# Protein abundance in a defined five-strain Bifidobacterium–Roseburia gut consortium grown on arabinoxylan and mannan fiber (rows 1–326 of 4250)

Five human gut bacteria were mixed in equal proportions and grown anaerobically in rich YCFA medium with plant fiber (arabinoxylan plus locust bean gum mannan) as the added carbohydrate. The strains were two bifidobacteria (Bifidobacterium longum subsp. infantis, a specialist in human milk oligosaccharides, and Bifidobacterium adolescentis) and three butyrate-producing Roseburia species. Whole-cell proteins from the community were measured together and assigned to species by sequence.

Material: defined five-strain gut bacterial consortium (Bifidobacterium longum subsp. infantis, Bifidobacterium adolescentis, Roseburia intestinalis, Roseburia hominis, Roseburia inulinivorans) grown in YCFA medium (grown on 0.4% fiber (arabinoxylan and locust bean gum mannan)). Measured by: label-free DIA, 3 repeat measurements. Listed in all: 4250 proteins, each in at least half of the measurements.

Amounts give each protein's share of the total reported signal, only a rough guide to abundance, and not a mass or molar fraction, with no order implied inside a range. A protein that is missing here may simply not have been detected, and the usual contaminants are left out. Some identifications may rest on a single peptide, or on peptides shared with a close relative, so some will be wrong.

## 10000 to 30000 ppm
symbol	accession	description
C7G7S9	C7G7S9	Large ribosomal subunit protein bL21
carD	C7G574	Electron transfer flavoprotein small subunit
gap	C7GDN3	Glyceraldehyde-3-phosphate dehydrogenase
RHOM_02335	G2T1U5	DNA-binding protein HU
RHOM_05165	G2T183	Glyceraldehyde-3-phosphate dehydrogenase
RHOM_06305	G2T1F0	Pyruvate, phosphate dikinase
RHOM_09690	G2SXD5	ABC-type sugar/spermidine/putrescine/iron/thiamine transport system, ATPase component
rplJ	C7G6S3	Large ribosomal subunit protein uL10
rplL	G2SZ81	Large ribosomal subunit protein bL12
rpsH	C7GCZ1	Small ribosomal subunit protein uS8
rpsJ	A0AAQ2UFI3	Small ribosomal subunit protein uS10
thlA	A0AAQ2Z6C5	Acetyl-CoA acetyltransferase
tuf	G2SZ94	Elongation factor Tu

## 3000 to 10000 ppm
symbol	accession	name
A0AAQ2UCB9	A0AAQ2UCB9	Small ribosomal subunit protein bS20
acpP_1	A0AAQ2Z511	Acyl carrier protein
atpD	C7G5H9	ATP synthase subunit beta
bcd	C7G575	Acyl-CoA dehydrogenase, C-terminal domain protein
C7GFG2	C7GFG2	NIF system FeS cluster assembly NifU N-terminal domain-containing protein
cheY_2	C7GBU6	Stage 0 sporulation protein A homolog
clpP	C7GE01	ATP-dependent Clp protease proteolytic subunit
crt	C7G753	short-chain-enoyl-CoA hydratase
cysK	C7GAZ8	cysteine synthase
etfA	C7G573	Caffeyl-CoA reductase-Etf complex subunit CarE
fabD	A0AAQ2U903	Malonyl CoA-acyl carrier protein transacylase
fabF	A0AAQ2Z629	3-oxoacyl-[acyl-carrier-protein] synthase 2
fabHA	C7G5K6	Beta-ketoacyl-[acyl-carrier-protein] synthase III
fba	C7G5D8	Fructose-1,6-bisphosphate aldolase, class II
fusA_2	A0AAQ2UI20	Elongation factor G
groEL	G2SX63	Chaperonin GroEL
hbd	A0AAQ2UA55	3-hydroxybutyryl-CoA dehydrogenase
nifJ	C7GD83	Pyruvate:ferredoxin oxidoreductase
pckA	C7GDF5	Phosphoenolpyruvate carboxykinase (ATP)
pgk	C7GDN2	Phosphoglycerate kinase
ppdK	A0AAQ2UFV3	Pyruvate, phosphate dikinase
RHOM_02770	G2T032	3-hydroxybutyryl-CoA dehydrogenase
RHOM_02785	G2T035	Electron transfer flavoprotein alpha-subunit fixB
RHOM_04835	G2T2E2	Pyruvate:ferredoxin oxidoreductase
RHOM_05460	G2T2I8	HPr domain-containing protein
RHOM_08555	G2T3L0	GGGtGRT protein
RHOM_14420	G2T4M3	Ferredoxin hydrogenase
RIL182_01100	C7G6G1	Beta-1,4-mannooligosaccharide phosphorylase
RIL182_01688	C7GC79	Bacterial group 2 Ig-like protein
RIL182_01851	C7G7M3	Fibronectin type III domain protein
RIL182_02696	A0AAQ2UCI1	Uncharacterized protein
ROSEINA2194_01354	C0FRJ3	GGGtGRT protein
rplA	C7G6S5	Large ribosomal subunit protein uL1
rplB	A0AAQ2UFK4	Large ribosomal subunit protein uL2
rplC	C7GD05	Large ribosomal subunit protein uL3
rplD	C7GD04	Large ribosomal subunit protein uL4
rplF	A0AAQ2UDQ9	Large ribosomal subunit protein uL6
rplN	C7GCZ5	Large ribosomal subunit protein uL14
rplO	C7GCY5	Large ribosomal subunit protein uL15
rplP	G2T5M6	Large ribosomal subunit protein uL16
rplQ	C7GCX2	Large ribosomal subunit protein bL17
rplR	C7GCY8	Large ribosomal subunit protein uL18
rplS	C7GEV1	Large ribosomal subunit protein bL19
rplV	G2T5M8	Large ribosomal subunit protein uL22
rplW	C7GD03	Large ribosomal subunit protein uL23
rplX	C7GCZ4	Large ribosomal subunit protein uL24
rpoC	C7GG92	DNA-directed RNA polymerase subunit beta'
rps1	C7GDH9	30S ribosomal protein S1
rpsB	A0AAQ2UBM2	Small ribosomal subunit protein uS2
rpsC	G2T5M7	Small ribosomal subunit protein uS3
rpsD	G2T4N2	Small ribosomal subunit protein uS4
rpsE	C7GCY7	Small ribosomal subunit protein uS5
rpsG	A0AAQ2UF23	Small ribosomal subunit protein uS7
rpsI	C7G8L2	Small ribosomal subunit protein uS9
rpsK	G2T4N3	Small ribosomal subunit protein uS11
rpsM	A0AAQ2UEL0	Small ribosomal subunit protein uS13
rpsO	C7GDK1	Small ribosomal subunit protein uS15
rpsQ	G2T5M4	Small ribosomal subunit protein uS17
rpsS	C7GD01	Small ribosomal subunit protein uS19
tig	C7GE02	Trigger factor
tpiA	C7GDN1	Triosephosphate isomerase
tsf	G2T3G8	Elongation factor Ts

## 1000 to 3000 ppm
symbol	protein_id	name	matched_species
accD	C7G5K7	Multifunctional fusion protein	Roseburia intestinalis
ackA	C7GEX0	Acetate kinase	Roseburia intestinalis
adk	C7GCY3	Adenylate kinase	Roseburia intestinalis
arcC1	A0AAQ2UBT2	Carbamate kinase	Roseburia intestinalis
asd	C7GFF4	Aspartate-semialdehyde dehydrogenase	Roseburia intestinalis
atpA	G2T605	ATP synthase subunit alpha	Roseburia hominis
blaI	C7G783	Penicillinase repressor	Roseburia intestinalis
C0FN35	C0FN35	Large ribosomal subunit protein bL31	Roseburia inulinivorans
C0FX10	C0FX10	Small ribosomal subunit protein bS21	Roseburia inulinivorans
C7G9B1	C7G9B1	Small ribosomal subunit protein bS18	Roseburia intestinalis
cbiK	A0AAQ2UHA0	Sirohydrochlorin cobaltochelatase	Roseburia intestinalis
cheV	C7G6V9	Stage 0 sporulation protein A homolog	Roseburia intestinalis
cheW_1	A0AAQ2UE98	Chemotaxis protein CheW	Roseburia intestinalis
cheW_2	C7GBT3	CheW-like protein	Roseburia intestinalis
dnaK	G2T147	Chaperone protein DnaK	Roseburia hominis
dxs_1	C7GFA2	1-deoxy-D-xylulose-5-phosphate synthase	Roseburia intestinalis
efp	C7GF78	Elongation factor P	Roseburia intestinalis
fabG	C7G5L0	3-oxoacyl-[acyl-carrier-protein] reductase	Roseburia intestinalis
frr	G2T3H8	Ribosome-recycling factor	Roseburia hominis
ftsZ	G2SX32	Cell division protein FtsZ	Roseburia hominis
gdh	C7G5J4	Glutamate dehydrogenase	Roseburia intestinalis
glcK_2	A0AAQ2Z4K9	Glucokinase	Roseburia intestinalis
glnA	C7G5D7	Glutamate--ammonia ligase, catalytic domain protein	Roseburia intestinalis
gltA	C7G817	Glutamate synthase (NADPH), homotetrameric	Roseburia intestinalis
gpmI	C7GDM9	2,3-bisphosphoglycerate-independent phosphoglycerate mutase	Roseburia intestinalis
groES	G2SX64	Co-chaperonin GroES	Roseburia hominis
groL	A0AAQ2Z755	Chaperonin GroEL	Roseburia intestinalis
guaB	C7GAD8	Inosine-5'-monophosphate dehydrogenase	Roseburia intestinalis
hisS	C7G6Y8	Histidine--tRNA ligase	Roseburia intestinalis
ilvC	G2T1Q2	Ketol-acid reductoisomerase (NADP(+))	Roseburia hominis
ilvK	A0AAQ2U8N0	branched-chain-amino-acid transaminase	Roseburia intestinalis
infB	C7GDK7	Translation initiation factor IF-2	Roseburia intestinalis
khpB	C7GCL1	RNA-binding protein KhpB	Roseburia intestinalis
leuB	A0AAQ2Z883	3-isopropylmalate dehydrogenase	Roseburia intestinalis
lyc	C7G8M6	Autolytic lysozyme	Roseburia intestinalis
mccB	C7GD73	Cys/Met metabolism PLP-dependent enzyme	Roseburia intestinalis
mglB_1	C7G6J4	D-galactose/methyl-galactoside binding periplasmic protein MglB	Roseburia intestinalis
mgsA_1	A0AAQ2UE07	Methylglyoxal synthase	Roseburia intestinalis
mreB	G2T5B3	Cell shape-determining protein MreB	Roseburia hominis
msmE	C7G6G6	ABC transporter, solute-binding protein	Roseburia intestinalis
nusA	A0AAQ2UC45	Transcription termination/antitermination protein NusA	Roseburia intestinalis
pccB	A0AAQ2UBI9	Propionyl-CoA carboxylase beta chain	Roseburia intestinalis
pdxS	C7GBJ9	Pyridoxal 5'-phosphate synthase subunit PdxS	Roseburia intestinalis
pfkA	C7G6D2	ATP-dependent 6-phosphofructokinase	Roseburia intestinalis
pgcA_1	C7G6G9	Phosphoglucomutase	Roseburia intestinalis
pgi	A0AAQ2UFW2	Glucose-6-phosphate isomerase	Roseburia intestinalis
pgl_2	C7GD36	6-phosphogluconolactonase	Roseburia intestinalis
pnp	A0AAQ2UE97	Polyribonucleotide nucleotidyltransferase	Roseburia intestinalis
ppaT	A0AAQ2UB54	Pyridoxamine--pyruvate transaminase	Roseburia intestinalis
ppiB	C7G6M5	Peptidyl-prolyl cis-trans isomerase	Roseburia intestinalis
pta	A0AAQ2U7G9	Phosphate acetyltransferase	Roseburia intestinalis
ptsH_1	C7G9K3	Phosphocarrier protein HPr	Roseburia intestinalis
pyrE_1	A0AAQ2Z7P7	Orotate phosphoribosyltransferase	Roseburia intestinalis
pyrF	C7GD17	Orotidine 5'-phosphate decarboxylase	Roseburia intestinalis
raiA	C7G8P2	Ribosome hibernation promoting factor	Roseburia intestinalis
rbr3A	C7GAM0	Reverse rubrerythrin-1	Roseburia intestinalis
rfbC	C7G9J8	dTDP-4-dehydrorhamnose 3,5-epimerase	Roseburia intestinalis
rffG	A0AAQ2UCC7	dTDP-glucose 4,6-dehydratase	Roseburia intestinalis
RHOM_01435	G2SZS5	Transcriptional regulatory protein, AsnC family (AsnC)	Roseburia hominis
RHOM_02515	G2T1Y1	Glutamine synthetase catalytic region	Roseburia hominis
RHOM_02765	G2T031	Acetyl-CoA acetyltransferase	Roseburia hominis
RHOM_06715	G2T2S7	Putative cobalamin synthesis protein	Roseburia hominis
RHOM_06745	G2T2T3	Ferredoxin-NADP(+) reductase subunit alpha	Roseburia hominis
RHOM_08405	G2T318	Oxaloacetate decarboxylase	Roseburia hominis
RHOM_11445	G2SXX1	4-O-beta-D-mannosyl-D-glucose phosphorylase	Roseburia hominis
RHOM_14035	G2SYG3	Glutamate dehydrogenase	Roseburia hominis
ribH	C7GB09	6,7-dimethyl-8-ribityllumazine synthase	Roseburia intestinalis
RIL182_00178	A0AAQ2U7K0	Flavodoxin	Roseburia intestinalis
RIL182_00217	C7GCP2	ABC transporter, substrate-binding protein, family 3	Roseburia intestinalis
RIL182_00326	C7G5L2	Probable nitronate monooxygenase	Roseburia intestinalis
RIL182_00901	A0AAQ2Z5S7	Aldose 1-epimerase	Roseburia intestinalis
RIL182_00918	A0AAQ2UBL1	Endosialidase	Roseburia intestinalis
RIL182_01099	A0AAQ2U8Z5	4-O-beta-D-mannosyl-D-glucose phosphorylase	Roseburia intestinalis
RIL182_01469	A0AAQ2Z601	ABC transporter, solute-binding protein	Roseburia intestinalis
RIL182_01612	C7G818	Dihydroorotate dehydrogenase B (NAD(+)), electron transfer subunit	Roseburia intestinalis
RIL182_01641	C7G7Y5	SEC-C domain-containing protein	Roseburia intestinalis
RIL182_02104	C7GDI5	Conserved carboxylase domain protein	Roseburia intestinalis
RIL182_02156	A0AAQ2UBL3	Polymer-forming cytoskeletal	Roseburia intestinalis
RIL182_02332	A0AAQ2Z6R5	Iron hydrogenase 1	Roseburia intestinalis
RIL182_02824	C7GGI5	DUF2225 domain-containing protein	Roseburia intestinalis
RIL182_03212	C7G766	Aminotransferase/MSMEI_6121	Roseburia intestinalis
RIL182_03276	C7G7D7	ABC transporter, substrate-binding protein, family 5	Roseburia intestinalis
RIL182_03371	A0AAQ2Z8N3	Fatty acid-binding protein	Roseburia intestinalis
RIL182_03480	C7G8B7	Uncharacterized protein	Roseburia intestinalis
rnfC	C7GDH5	Ion-translocating oxidoreductase complex subunit C	Roseburia intestinalis
rpiB	A0AAQ2UBP5	Ribose-5-phosphate isomerase B	Roseburia intestinalis
rplK	G2SZ78	Large ribosomal subunit protein uL11	Roseburia hominis
rplM	C7G8L1	Large ribosomal subunit protein uL13	Roseburia intestinalis
rpmC	C7GCZ7	Large ribosomal subunit protein uL29	Roseburia intestinalis
rpmD	G2T5L4	Large ribosomal subunit protein uL30	Roseburia hominis
rpoA	G2T4N1	DNA-directed RNA polymerase subunit alpha	Roseburia hominis
rpoB	G2SZ84	DNA-directed RNA polymerase subunit beta	Roseburia hominis
rpsF	G2T4Z4	Small ribosomal subunit protein bS6	Roseburia hominis
rpsP	C7GEV6	Small ribosomal subunit protein bS16	Roseburia intestinalis
rpsR	A1A3H9	Small ribosomal subunit protein bS18	Bifidobacterium adolescentis
tdcB	A0AAQ2UD45	threonine ammonia-lyase	Roseburia intestinalis
thrS	G2SYJ7	Threonine--tRNA ligase	Roseburia hominis
tktA	C7GFA3	Transketolase 1	Roseburia intestinalis
yeiR_2	A0AAQ2UBZ6	Zinc-binding GTPase YeiR	Roseburia intestinalis
yknX_2	C7GAC9	Efflux system component YknX	Roseburia intestinalis

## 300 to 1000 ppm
symbol	accession	protein	matched_species
acpP	G2SYH3	Acyl carrier protein	Roseburia hominis
alaS_1	A0AAQ2UDU3	Alanine--tRNA ligase	Roseburia intestinalis
apeA	A0AAQ2U8M1	M18 family aminopeptidase	Roseburia intestinalis
argG	C7GEI5	Argininosuccinate synthase	Roseburia intestinalis
argS	C7GC78	Arginine--tRNA ligase	Roseburia intestinalis
aspS	C7G6Y7	Aspartate--tRNA ligase	Roseburia intestinalis
bglA	A0AAQ2Z6L0	Beta-glucosidase	Roseburia intestinalis
bipA	G2T2G2	Large ribosomal subunit assembly factor BipA	Roseburia hominis
C0FMS3	C0FMS3	Large ribosomal subunit protein bL32	Roseburia inulinivorans
C0FTA8	C0FTA8	Large ribosomal subunit protein bL33	Roseburia inulinivorans
C0FY83	C0FY83	Large ribosomal subunit protein bL27	Roseburia inulinivorans
C7GCY0	C7GCY0	Translation initiation factor IF-1	Roseburia intestinalis
carB	G2T026	Carbamoyl phosphate synthase large chain	Roseburia hominis
cat1	A0AAQ2U860	Butyryl-CoA:acetate CoA-transferase	Roseburia intestinalis
cheA	A0AAQ2UEF6	Chemotaxis protein CheA	Roseburia intestinalis
cheD	C7GBT1	Probable chemoreceptor glutamine deamidase CheD	Roseburia intestinalis
cheR	C7GDH8	protein-glutamate O-methyltransferase	Roseburia intestinalis
clpB	C7G6E9	Chaperone protein ClpB	Roseburia intestinalis
cmk	C7GDI1	Cytidylate kinase	Roseburia intestinalis
colD	C7G9D8	DegT/DnrJ/EryC1/StrS aminotransferase family protein	Roseburia intestinalis
cshA	A0AAQ2Z4U1	ATP-dependent RNA helicase CshA	Roseburia intestinalis
cspA_1	C7GDT1	Cold shock protein CspA	Roseburia intestinalis
cwlC	C7G9H6	N-acetylmuramoyl-L-alanine amidase	Roseburia intestinalis
cysD	A1A0Z6	O-acetylhomoserine (Thiol)-lyase	Bifidobacterium adolescentis
dapL	C7GD62	LL-diaminopimelate aminotransferase	Roseburia intestinalis
dmdA_2	A0AAQ2UGV4	2,3-dimethylmalate dehydratase large subunit	Roseburia intestinalis
eno_2	A0AAQ2Z8S2	Enolase	Roseburia intestinalis
fabZ	A0AAQ2U9M8	3-hydroxyacyl-[acyl-carrier-protein] dehydratase	Roseburia intestinalis
fcl	A0AAQ2UDX8	GDP-L-fucose synthase	Roseburia intestinalis
fhs	C7GE64	Formate--tetrahydrofolate ligase	Roseburia intestinalis
fliN	C7GBU7	Flagellar motor switch protein FliN	Roseburia intestinalis
fsa	C7GDM0	Probable transaldolase	Roseburia intestinalis
fusA	G2SZ93	Elongation factor G	Roseburia hominis
gap	A1A2C7	Glyceraldehyde 3-phosphate dehydrogenase C	Bifidobacterium adolescentis
glgC_2	A0AAQ2UF71	Glucose-1-phosphate adenylyltransferase	Roseburia intestinalis
glmU_1	A0AAQ2UCC1	Bifunctional protein GlmU	Roseburia intestinalis
glnA1	A1A1Z1	Glutamine synthetase	Bifidobacterium adolescentis
glnS	C7GGI6	Glutamine--tRNA ligase	Roseburia intestinalis
gltX	A0AAQ2Z7J8	Glutamate--tRNA ligase	Roseburia intestinalis
glyQS	G2T1E6	Glycine--tRNA ligase	Roseburia hominis
glyS	C7GAH5	Glycine--tRNA ligase	Roseburia intestinalis
gmd	C7G787	GDP-mannose 4,6-dehydratase	Roseburia intestinalis
gph_1	C7G901	HAD hydrolase, family IA, variant 1	Roseburia intestinalis
greA	C7G5P5	Transcription elongation factor GreA	Roseburia intestinalis
groS	C7GCT7	Co-chaperonin GroES	Roseburia intestinalis
grpE	G2T146	Protein GrpE	Roseburia hominis
guaA	C7G557	GMP synthase [glutamine-hydrolyzing]	Roseburia intestinalis
hflK	C7G5Q2	Modulator of FtsH protease HflK	Roseburia intestinalis
hpt	C7G8G3	Hypoxanthine phosphoribosyltransferase	Roseburia intestinalis
htpG	A0AAQ2UFG9	Chaperone protein HtpG	Roseburia intestinalis
infC	G2T2V8	Translation initiation factor IF-3	Roseburia hominis
khpA	G2SXN2	RNA-binding protein KhpA	Roseburia hominis
ldh2	A1A2G5	L-lactate dehydrogenase	Bifidobacterium adolescentis
lptB_2	A0AAQ2Z8R7	Lipopolysaccharide export system ATP-binding protein LptB	Roseburia intestinalis
LYS1	C7GAJ7	Carboxynorspermidine synthase	Roseburia intestinalis
manA	A0AAQ2U8W3	Mannan endo-1,4-beta-mannosidase	Roseburia intestinalis
metG_3	A0AAQ2UFU3	Methionine--tRNA ligase	Roseburia intestinalis
metK	G2T1T3	S-adenosylmethionine synthase	Roseburia hominis
metQ	C7G9Q7	Methionine-binding lipoprotein MetQ	Roseburia intestinalis
mftC	A0AAQ2UEK6	Mycofactocin radical SAM maturase MftC	Roseburia intestinalis
mgl_2	C7GAZ7	L-methionine gamma-lyase	Roseburia intestinalis
mgsA	G2SX59	Methylglyoxal synthase	Roseburia hominis
minD	C7GCF5	Septum site-determining protein MinD	Roseburia intestinalis
minE	C7GCF6	Cell division topological specificity factor	Roseburia intestinalis
mreB_1	A0AAQ2U8W8	Cell shape-determining protein MreB	Roseburia intestinalis
nusG	C7G6S7	Transcription termination/antitermination protein NusG	Roseburia intestinalis
panC	C7GCJ0	Pantothenate synthetase	Roseburia intestinalis
pepF	C7G7P1	Oligopeptidase F	Roseburia intestinalis
phoP_3	A0AAQ2UEB3	Stage 0 sporulation protein A homolog	Roseburia intestinalis
plsX	A0AAQ2Z8E7	Phosphate acyltransferase	Roseburia intestinalis
prs	C7G8B8	ribose-phosphate diphosphokinase	Roseburia intestinalis
ptsH_3	A0AAQ2Z7Z0	Phosphocarrier protein HPr	Roseburia intestinalis
purA	G2SX55	Adenylosuccinate synthetase	Roseburia hominis
purB	A0AAQ2UBB4	Adenylosuccinate lyase	Roseburia intestinalis
purC	A0AAQ2Z5U6	Phosphoribosylaminoimidazole-succinocarboxamide synthase	Roseburia intestinalis
purD	C7G6J6	Phosphoribosylamine--glycine ligase	Roseburia intestinalis
purH	C7GEX3	AICARFT/IMPCHase bienzyme	Roseburia intestinalis
purM	A0AAQ2UAS9	Phosphoribosylformylglycinamidine cyclo-ligase	Roseburia intestinalis
pyrC	C7G707	Dihydroorotase	Roseburia intestinalis
pyrD	G2T0D3	Dihydroorotate dehydrogenase	Roseburia hominis
pyrG	A0AAQ2U9P7	CTP synthase	Roseburia intestinalis
pyrH	C7GFX5	Uridylate kinase	Roseburia intestinalis
recA	C7GC99	Protein RecA	Roseburia intestinalis
rfbD	C7G9K2	dTDP-4-dehydrorhamnose reductase	Roseburia intestinalis
rfbF	C7G9D9	Glucose-1-phosphate cytidylyltransferase	Roseburia intestinalis
RHOM_00665	G2SZK6	Flagellin	Roseburia hominis
RHOM_02190	G2T1R6	Formate acetyltransferase	Roseburia hominis
RHOM_02400	G2T1V8	Myosin-cross-reactive antigen	Roseburia hominis
RHOM_02510	G2T1Y0	Fructose-1,6-bisphosphate aldolase, class II	Roseburia hominis
RHOM_02775	G2T033	Butyryl-CoA dehydrogenase	Roseburia hominis
RHOM_02780	G2T034	Electron transfer flavoprotein small subunit	Roseburia hominis
RHOM_03735	G2T074	NADPH-dependent butanol dehydrogenase	Roseburia hominis
RHOM_03880	G2T0A3	D-galactose/methyl-galactoside binding periplasmic protein MglB	Roseburia hominis
RHOM_05555	G2T2K7	Glutamine--tRNA ligase	Roseburia hominis
RHOM_05845	G2SWK4	L-fucose isomerase-like protein	Roseburia hominis
RHOM_07265	G2T3J5	DegV protein	Roseburia hominis
RHOM_07865	G2T1L3	Isocitrate dehydrogenase	Roseburia hominis
RHOM_08245	G2T2Y6	Sporulation protein	Roseburia hominis
RHOM_08375	G2T312	4-hydroxy-3-methylbut-2-enyl diphosphate reductase/S1 RNA-binding domain protein	Roseburia hominis
RHOM_11275	G2SXK6	Stage 0 sporulation protein A homolog	Roseburia hominis
RHOM_11375	G2SXV7	DAK2 domain/DegV family protein	Roseburia hominis
RHOM_11485	G2SXX9	Phosphoglucomutase	Roseburia hominis
RHOM_11810	G2T425	Transcriptional regulator, GntR family protein	Roseburia hominis
RHOM_11885	G2T440	short-chain-enoyl-CoA hydratase	Roseburia hominis
RHOM_12235	G2T567	Glucose-1-phosphate cytidylyltransferase	Roseburia hominis
RHOM_13185	G2T4E0	ribose-phosphate diphosphokinase	Roseburia hominis
RHOM_14080	G2SYH2	Probable nitronate monooxygenase	Roseburia hominis
RHOM_14190	G2T4H7	Radical SAM core domain-containing protein	Roseburia hominis
RIL182_00168	C7GFC4	Chorismate--pyruvate lyase	Roseburia intestinalis
RIL182_00201	C7GCR3	Fibronectin type III domain protein	Roseburia intestinalis
RIL182_00720	C7G9N1	ribonucleoside-diphosphate reductase	Roseburia intestinalis
RIL182_00886	A0AAQ2Z5R8	Chloroplast import component protein (Tic20)	Roseburia intestinalis
RIL182_01182	A0AAQ2UC63	ABC transporter, solute-binding protein	Roseburia intestinalis
RIL182_01249	C7GDS7	EDD domain protein, DegV family	Roseburia intestinalis
RIL182_01265	C7GDQ7	L-fucose isomerase C-terminal domain-containing protein	Roseburia intestinalis
RIL182_01630	C7G7Z9	DegV domain-containing protein	Roseburia intestinalis
RIL182_01854	C7G7M6	DAK2 domain fusion protein YloV	Roseburia intestinalis
RIL182_01978	A0AAQ2Z7B2	Probable transcriptional regulatory protein RIL182_01978	Roseburia intestinalis
RIL182_02337	C7GCS8	DUF1490 domain-containing protein	Roseburia intestinalis
RIL182_02368	A0AAQ2UDF5	Fatty acid-binding protein	Roseburia intestinalis
RIL182_02949	C7GAB3	UPF0145 protein RIL182_02949	Roseburia intestinalis
RIL182_02966	A0AAQ2UCZ2	DUF2961 domain-containing protein	Roseburia intestinalis
RIL182_02978	A0AAQ2Z8H8	NAD-dependent malic enzyme	Roseburia intestinalis
RIL182_03362	C7G8Q4	YqeY-like protein	Roseburia intestinalis
RIL182_03426	C7G8I3	SseB protein N-terminal domain-containing protein	Roseburia intestinalis
ROSEINA2194_03388	C0FXA8	Aldose 1-epimerase	Roseburia inulinivorans
rplI	C7G9C8	Large ribosomal subunit protein bL9	Roseburia intestinalis
rplT	G2T2V6	Large ribosomal subunit protein bL20	Roseburia hominis
rpoA	A1A095	DNA-directed RNA polymerase subunit alpha	Bifidobacterium adolescentis
rpoD	C7GGM6	RNA polymerase sigma factor SigA	Roseburia intestinalis
rpoZ	C7G7Q1	DNA-directed RNA polymerase subunit omega	Roseburia intestinalis
rpsB	A1A1H9	Small ribosomal subunit protein uS2	Bifidobacterium adolescentis
rpsL	G2SZ90	Small ribosomal subunit protein uS12	Roseburia hominis
secA	G2SY43	Protein translocase subunit SecA	Roseburia hominis
serC	G2T1D6	Phosphoserine aminotransferase	Roseburia hominis
serS	C7G6M6	Serine--tRNA ligase	Roseburia intestinalis
sufB	C7GG35	FeS cluster assembly protein SufB	Roseburia intestinalis
tal	G2SWP2	Probable transaldolase	Roseburia hominis
tap_2	C7GFZ6	Methyl-accepting chemotaxis protein IV	Roseburia intestinalis
tcyC	C7GCP4	ABC transporter, ATP-binding protein	Roseburia intestinalis
thrC	C7GDG6	Threonine synthase	Roseburia intestinalis
trxA	C7GG15	Thioredoxin	Roseburia intestinalis
ugd	A0AAQ2UD24	UDP-glucose 6-dehydrogenase	Roseburia intestinalis
xpt	A0AAQ2UCK9	Xanthine phosphoribosyltransferase	Roseburia intestinalis
xynB_2	C7GHZ8	Beta-xylosidase	Roseburia intestinalis
yceC	C7G893	Bacterial stress protein	Roseburia intestinalis
yceD_2	C7G892	Bacterial stress protein	Roseburia intestinalis
ychF	C7GF84	Ribosome-binding ATPase YchF	Roseburia intestinalis
yhbY	A0AAQ2Z6M5	RNA-binding protein YhbY	Roseburia intestinalis
yknY_4	A0AAQ2Z7F8	ABC transporter ATP-binding protein YknY	Roseburia intestinalis
yvhJ	C7G773	Cell envelope-like function transcriptional attenuator common domain protein	Roseburia intestinalis

The most abundant proteins are largely from Roseburia and include glycolytic enzymes (glyceraldehyde-3-phosphate dehydrogenase, pyruvate phosphate dikinase, aldolase, phosphoglycerate kinase) and the butyrate-forming route: acetyl-CoA acetyltransferase, 3-hydroxybutyryl-CoA dehydrogenase, crotonase and butyryl-CoA dehydrogenase with its electron transfer flavoprotein partners. Because the sample is a mixed community, a protein's rank reflects both its expression and the share of its species in the culture.